== ppp2r5ea – Serine/threonine protein phosphatase 2A regulatory subunit, Danio rerio [Q8AXX6] ==

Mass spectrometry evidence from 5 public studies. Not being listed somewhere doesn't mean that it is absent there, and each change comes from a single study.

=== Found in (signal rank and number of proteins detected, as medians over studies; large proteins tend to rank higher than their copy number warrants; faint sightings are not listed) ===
• atrium; rank 1600 of 5300 (1 study)
• ventricle; rank 1600 of 5000 (1 study)
• PAC2 cells; rank 2600 of 6400 (1 study)
• sperm; rank 2800 of 4700 (1 study)
• liver; rank 3000 of 5200 (1 study)
• larval trunk; rank 3200 of 5700 (1 study)